**DG 40:5**

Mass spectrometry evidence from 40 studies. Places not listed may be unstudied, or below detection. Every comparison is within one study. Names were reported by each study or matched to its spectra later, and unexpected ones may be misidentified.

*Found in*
- blood plasma (Homo sapiens); 6 studies
- liver (Mus musculus); 6 studies
- blood serum (Homo sapiens); 2 studies
- Huh-7 Lok cells (Homo sapiens); 2 studies
- subcutaneous adipose tissue (Homo sapiens); 2 studies
- sciatic nerve (Mus musculus); 2 studies
- skeletal muscle (Mus musculus); 2 studies
- cerebral cortex (Mus musculus); 2 studies
- blood plasma (Rattus norvegicus); 2 studies
- Huh7 cells (Homo sapiens); 1 study
- GSC 8-11 cells (Homo sapiens); 1 study
- skeletal muscle (Homo sapiens); 1 study
- muscle (Homo sapiens); 1 study
- liver (Homo sapiens); 1 study
- visceral adipose tissue (Homo sapiens); 1 study
- prostate (Homo sapiens); 1 study
- BE(2) cells (Homo sapiens); 1 study
- CHLA-122 cells (Homo sapiens); 1 study
- CHLA-15 cells (Homo sapiens); 1 study
- hepatocytes (Homo sapiens); 1 study
- frontal cortex (Homo sapiens); 1 study
- Hep3B cells (Homo sapiens); 1 study
- glioblastoma stem cells (Homo sapiens); 1 study
- dorsal root ganglion (Mus musculus); 1 study
- blood plasma (Mus musculus); 1 study
- macrophages (Mus musculus); 1 study
- epididymal adipose tissue (Mus musculus); 1 study
- kidney (Mus musculus); 1 study
- blood serum (Mus musculus); 1 study
- inguinal adipose tissue (Mus musculus); 1 study
- perigonadal adipose tissue (Mus musculus); 1 study
- supraspinatus muscle (Rattus norvegicus); 1 study
- distal colon (Rattus norvegicus); 1 study
- colon (Rattus norvegicus); 1 study
- intestinal neoplasm (Rattus norvegicus); 1 study
- blood serum (Rattus norvegicus); 1 study

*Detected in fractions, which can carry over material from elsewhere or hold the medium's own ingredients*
- frontal cortex, extracellular vesicles (Homo sapiens); 1 study

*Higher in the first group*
- db/db diabetic vs db/m control, in blood plasma of mice: 2.7-fold (n=5)
- after meal vs before meal, control low-fat diet, in blood plasma of rats fed a low-fat control diet: 1.8-fold (n=10)
- high-fat diet vs low-fat control diet, before meal, in blood plasma of rats fed a high-fat diet vs blood plasma of rats fed a low-fat control diet: 2.7-fold (n=10)
- high-fat diet vs low-fat control diet, after meal, in blood plasma of rats fed a high-fat diet vs blood plasma of rats fed a low-fat control diet: 1.9-fold (n=10)
- TgLC vs TgL mice after tamoxifen, both fasted, in serum of adult mice: 3.4-fold (n=4)
- oleic acid (24 h) vs basal medium, in wild-type PNPLA3 cells, in human Hep3B cells expressing wild-type PNPLA3: 2-fold (n=12)
- oleic acid (24 h) vs basal medium, in PNPLA3(I148M) cells, in human Hep3B cells expressing PNPLA3(I148M): 2.2-fold (n=12)

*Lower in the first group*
- 10 days after rotator cuff tear vs before tear, in left supraspinatus muscle of rats: 2-fold (n=5)
- 30 days after rotator cuff tear vs before tear, in left supraspinatus muscle of rats: 1.7-fold (n=5)
- 60 days after rotator cuff tear vs before tear, in left supraspinatus muscle of rats: 1.9-fold (n=5)